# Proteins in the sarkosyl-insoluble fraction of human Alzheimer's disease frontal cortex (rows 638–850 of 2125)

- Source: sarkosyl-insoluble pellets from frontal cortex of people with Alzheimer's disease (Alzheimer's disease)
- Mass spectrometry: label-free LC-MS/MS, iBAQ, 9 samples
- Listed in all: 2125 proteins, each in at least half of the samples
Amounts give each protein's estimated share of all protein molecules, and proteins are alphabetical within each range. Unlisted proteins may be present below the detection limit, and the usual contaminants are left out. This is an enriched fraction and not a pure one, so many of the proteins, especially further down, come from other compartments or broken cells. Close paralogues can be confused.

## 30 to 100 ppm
- AGAP3 [Q96P47]; known location: cytoplasm
- ANK3 [Q12955]; known location: cytoplasm and cytoskeleton
- ARL2 [P36404]; known location: mitochondrion and cytoplasm
- BLOC1S3 [Q6QNY0]; known location: cytoplasm
- CCDC85B [Q15834]; known location: nucleus and cytoplasm
- COASY [Q13057]; known location: cytoplasm and mitochondrion
- CTTN [Q14247]; known location: cytoplasm and cytoskeleton
- DBN1 [Q16643]; known location: cytoplasm and cell projection
- FN1 [P02751]; known location: secreted and extracellular space
- IGHA1/IGHA2 [P01876]; known location: secreted and cell membrane
- MAPK1 [P28482]; known location: cytoplasm and cytoskeleton
- MPP1 [Q00013]; known location: cell membrane and cell projection
- NDUFA4 [O00483]; known location: mitochondrion
- NUDCD2 [Q8WVJ2]; known location: chromosome and centromere
- PARP4 [Q9UKK3]; known location: cytoplasm and nucleus
- PHGDH [O43175]
- RHOG [P84095]; known location: cell membrane
- RPL29 [P47914]; known location: cytoplasm
- RPL3 [P39023]; known location: nucleus and nucleolus
- RPS6KA5 [O75582]; known location: nucleus and cytoplasm
- RPS7 [P62081]; known location: cytoplasm and cytoskeleton
- SOD2 [P04179]; known location: mitochondrion
- SOD3 [P08294]; known location: secreted and extracellular space
- STAT3 [P40763]; known location: cytoplasm and nucleus
- UBE2D3/UBE2D2 [P61077]; known location: cell membrane and endosome membrane
- VDAC3 [Q9Y277]; known location: mitochondrion and membrane

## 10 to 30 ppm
- ACTR2 [P61160]; known location: cytoplasm and cytoskeleton
- ADAR [P55265]; known location: cytoplasm and nucleus
- AHCY [P23526]; known location: cytoplasm and melanosome
- AIP [O00170]; known location: cytoplasm
- AKAP8L [Q9ULX6]; known location: nucleus and pml body
- AKR1B1 [P15121]; known location: cytoplasm
- ALAD [P13716]; known location: cytoplasm and cytosol
- ALDH9A1 [P49189]; known location: cytoplasm and cytosol
- AMPH [P49418]; known location: cytoplasmic vesicle and secretory vesicle
- AQP4 [P55087]; known location: cell membrane and basolateral cell membrane
- ARCN1 [P48444]; known location: cytoplasm and Golgi
- ARFGAP2 [Q8N6H7]; known location: cytoplasm and Golgi
- ARHGAP35 [Q9NRY4]; known location: cytoplasm and cytoskeleton
- ARHGDIB [P52566]; known location: cytoplasm and cytosol
- ARPC3 [O15145]; known location: cytoplasm and cytoskeleton
- ARPC4 [P59998]; known location: cytoplasm and cytoskeleton
- ATG3 [Q9NT62]; known location: cytoplasm
- ATP5MK [Q96IX5]; known location: mitochondrion
- ATP6V1H [Q9UI12]; known location: cytoplasmic vesicle and clathrin-coated vesicle membrane
- BAIAP2 [Q9UQB8]; known location: cytoplasm and membrane
- BRAF [P15056]; known location: nucleus and cytoplasm
- BRSK1 [Q8TDC3]; known location: cytoplasm and nucleus
- BSN [Q9UPA5]; known location: cytoplasm and presynaptic active zone
- CA1 [P00915]; known location: cytoplasm
- CAMK1 [Q14012]; known location: cytoplasm and nucleus
- CAPRIN1 [Q14444]; known location: cytoplasm and cytoplasmic ribonucleoprotein granule
- CAPZA2 [P47755]
- CAPZB [P47756]; known location: cytoplasm and cytoskeleton
- CAVIN1 [Q6NZI2]; known location: membrane and caveola
- CBX3 [Q13185]; known location: nucleus
- CELF2 [O95319]; known location: nucleus and cytoplasm
- CELF5 [Q8N6W0]; known location: nucleus and cytoplasm
- CEP170B [Q9Y4F5]; known location: cytoplasm and cytoskeleton
- CIAO1 [O76071]; known location: cytoplasm
- CLIP2 [Q9UDT6]; known location: cytoplasm and cytoskeleton
- CLVS2 [Q5SYC1]; known location: Golgi and cytoplasmic vesicle
- CNKSR2 [Q8WXI2]; known location: cytoplasm and membrane
- COPA [P53621]; known location: cytoplasm and Golgi
- COX5B [P10606]; known location: mitochondrion
- CPEB4 [Q17RY0]; known location: cytoplasm and cell projection
- CRK [P46108]; known location: cytoplasm and cell membrane
- CS [O75390]; known location: mitochondrion
- CSNK1E [P49674]; known location: cytoplasm and nucleus
- CST3 [P01034]; known location: secreted
- CTNND2 [Q9UQB3]; known location: nucleus and cell junction
- DARS1 [P14868]; known location: cytoplasm and cytosol
- DDX19A/DDX19B [Q9NUU7]; known location: cytoplasm and nucleus
- DLG4 [P78352]; known location: cell membrane and postsynaptic density
- DYNC1LI2 [O43237]; known location: cytoplasm and cytoskeleton
- EIF3I [Q13347]; known location: cytoplasm
- EIF4A1 [P60842]; known location: cytoplasm and perinuclear region
- ELOB [Q15370]; known location: nucleus
- ENOPH1 [Q9UHY7]; known location: cytoplasm and nucleus
- EPDR1 [Q9UM22]; known location: lysosome and secreted
- EPM2AIP1 [Q7L775]; known location: endoplasmic reticulum
- FABP7 [O15540]; known location: cytoplasm
- FAM168A [Q92567]
- FAM171B [Q6P995]; known location: cytoplasmic granule and membrane
- FAM199X [Q6PEV8]
- FAM81A [Q8TBF8]; known location: postsynaptic density and cytoplasm
- FKBP4 [Q02790]; known location: cytoplasm and cytosol
- FN3K [Q9H479]
- GABRA1 [P14867]; known location: postsynaptic cell membrane and cell membrane
- GABRG2 [P18507]; known location: postsynaptic cell membrane and cell membrane
- GAS7 [O60861]; known location: cytoplasm
- GBE1 [Q04446]
- GDA [Q9Y2T3]
- GDAP1L1 [Q96MZ0]
- GDI2 [P50395]; known location: cytoplasm and membrane
- GET3 [O43681]; known location: cytoplasm and endoplasmic reticulum
- GLO1 [Q04760]
- GLRX3 [O76003]; known location: cytoplasm and cytosol
- GNA11 [P29992]; known location: cell membrane and cytoplasm
- GNAI1 [P63096]; known location: nucleus and cytoplasm
- GNG2 [P59768]; known location: cell membrane
- GPNMB [Q14956]; known location: cell membrane and melanosome membrane
- GPSM1 [Q86YR5]; known location: cytoplasm and cytosol
- GSK3B [P49841]; known location: cytoplasm and nucleus
- GSTK1 [Q9Y2Q3]; known location: peroxisome
- GSTM2 [P28161]; known location: cytoplasm
- GSTO1 [P78417]; known location: cytoplasm and cytosol
- HAPLN1 [P10915]; known location: secreted and extracellular space
- HPRT1 [P00492]; known location: cytoplasm
- HSP90AB2P [Q58FF8]; known location: cytoplasm
- HSPA12B [Q96MM6]
- HSPD1 [P10809]; known location: mitochondrion
- IMPDH2 [P12268]; known location: cytoplasm and nucleus
- KIF1A [Q12756]; known location: cytoplasm and cytoskeleton
- KIF5C [O60282]; known location: cytoplasm and cytoskeleton
- LGALS3BP [Q08380]; known location: secreted and extracellular space
- LRRC47 [Q8N1G4]
- LUC7L3 [O95232]; known location: nucleus
- MAP1A [P78559]; known location: cytoplasm and cytoskeleton
- MAP2K4 [P45985]; known location: cytoplasm and nucleus
- MARCKS [P29966]; known location: cell membrane and cytoplasm
- MARS1 [P56192]; known location: cytoplasm and cytosol
- MINK1 [Q8N4C8]; known location: cytoplasm and postsynaptic density
- MSI2 [Q96DH6]; known location: cytoplasm
- MT-CO2 [P00403]; known location: mitochondrion
- NCK2 [O43639]; known location: cytoplasm and endoplasmic reticulum
- NDUFA10 [O95299]; known location: mitochondrion
- NDUFS1 [P28331]; known location: mitochondrion
- NECAP1 [Q8NC96]; known location: cytoplasmic vesicle and clathrin-coated vesicle membrane
- NUDC [Q9Y266]; known location: cytoplasm and cytoskeleton
- NUDT3 [O95989]; known location: cytoplasm and nucleus
- NUMA1 [Q14980]; known location: nucleus and nucleoplasm
- OGDHL [Q9ULD0]; known location: mitochondrion
- OSTF1 [Q92882]; known location: cytoplasm
- PAFAH1B2 [P68402]; known location: cytoplasm
- PALS2 [Q9NZW5]; known location: membrane
- PANK4 [Q9NVE7]; known location: cytoplasm
- PC [P11498]; known location: mitochondrion
- PCCA [P05165]; known location: mitochondrion
- PDCD6IP [Q8WUM4]; known location: cytoplasm and cytosol
- PDE2A [O00408]; known location: cell membrane and mitochondrion
- PGBD5 [Q8N414]; known location: nucleus
- PIP4K2C [Q8TBX8]; known location: endoplasmic reticulum and cytoplasm
- PLCD3 [Q8N3E9]; known location: membrane and cytoplasm
- PLPBP [O94903]
- PPFIA3 [O75145]; known location: cytoplasm and cytoplasmic vesicle
- PPIL3 [Q9H2H8]
- PPIP5K2 [O43314]; known location: cytoplasm and cytosol
- PPME1 [Q9Y570]
- PPP3CA [Q08209]; known location: cytoplasm and cell membrane
- PREP [P48147]; known location: cytoplasm
- PRKAR1A [P10644]; known location: cell membrane
- PRNP [P04156]; known location: cell membrane and Golgi
- PSMF1 [Q92530]; known location: cytoplasm and endoplasmic reticulum
- PTPA [Q15257]; known location: cytoplasm and nucleus
- PTPN23 [Q9H3S7]; known location: nucleus and cytoplasm
- PTPN5 [P54829]; known location: endoplasmic reticulum
- PTPRS [Q13332]; known location: cell membrane and cell projection
- RAB11B/RAB11A [Q15907]; known location: recycling endosome membrane and cytoplasmic vesicle
- RAB1B [Q9H0U4]; known location: cytoplasm and membrane
- RAB39B [Q96DA2]; known location: cell membrane and cytoplasmic vesicle membrane
- RAB3B [P20337]; known location: cell membrane and Golgi
- RAPGEF2 [Q9Y4G8]; known location: cytoplasm and perinuclear region
- RAPGEF4 [Q8WZA2]; known location: cytoplasm and membrane
- RBBP7 [Q16576]; known location: nucleus
- RBFOX3 [A6NFN3]; known location: nucleus and cytoplasm
- RBM39 [Q14498]; known location: nucleus
- RBMX [P38159]; known location: nucleus
- RGS7 [P49802]; known location: cytoplasm and cytosol
- RPL11 [P62913]; known location: nucleus and nucleolus
- RPL12 [P30050]; known location: cytoplasm
- RPL14 [P50914]; known location: cytoplasm
- RPL21 [P46778]; known location: cytoplasm and cytosol
- RPLP2 [P05387]
- RPS11 [P62280]; known location: cytoplasm and nucleus
- RPS6 [P62753]; known location: cytoplasm and nucleus
- SACM1L [Q9NTJ5]; known location: endoplasmic reticulum and Golgi
- SAR1A [Q9NR31]; known location: endoplasmic reticulum and Golgi
- SBF1 [O95248]; known location: cytoplasm and perinuclear region
- SEC13 [P55735]; known location: cytoplasmic vesicle and copii-coated vesicle membrane
- SEPTIN9 [Q9UHD8]; known location: cytoplasm and cytoskeleton
- SERPINA3 [P01011]; known location: secreted
- SH3BGRL3 [Q9H299]; known location: cytoplasm and cytosol
- SIRT5 [Q9NXA8]; known location: mitochondrion and cytoplasm
- SKIC8 [Q9GZS3]; known location: nucleus and cytoplasm
- SLC1A3 [P43003]; known location: cell membrane
- SMAP1 [Q8IYB5]; known location: cell membrane
- SND1 [Q7KZF4]; known location: cytoplasm and nucleus
- SNX17 [Q15036]; known location: cytoplasm and early endosome
- SPATS2L [Q9NUQ6]; known location: cytoplasm and nucleus
- SPTBN4 [Q9H254]; known location: cytoplasm and cytoskeleton
- SRI [P30626]; known location: cytoplasm and sarcoplasmic reticulum membrane
- SRP9 [P49458]; known location: cytoplasm
- SRSF7 [Q16629]; known location: nucleus and cytoplasm
- SSBP1 [Q04837]; known location: mitochondrion
- STK32C [Q86UX6]
- STOM [P27105]; known location: cell membrane and cytoplasm
- STRN4 [Q9NRL3]; known location: cytoplasm
- STXBP6 [Q8NFX7]; known location: cytoplasm and membrane
- SYNJ1 [O43426]; known location: cytoplasm and perinuclear region
- TAB3 [Q8N5C8]
- TLN2 [Q9Y4G6]; known location: cytoplasm and cell junction
- TMEM106B [Q9NUM4]; known location: late endosome membrane and lysosome
- TNC [P24821]; known location: secreted and extracellular space
- TPM1 [P09493]; known location: cytoplasm and cytoskeleton
- TPT1 [P13693]; known location: cytoplasm
- TRIM2 [Q9C040]; known location: cytoplasm
- UBA2 [Q9UBT2]; known location: cytoplasm and nucleus
- USP11 [P51784]; known location: nucleus and cytoplasm
- VCPIP1 [Q96JH7]; known location: nucleus and cytoplasm
- VPS35 [Q96QK1]; known location: cytoplasm and membrane
- YES1 [P07947]; known location: cell membrane and cytoplasm
- ZNF326 [Q5BKZ1]; known location: nucleus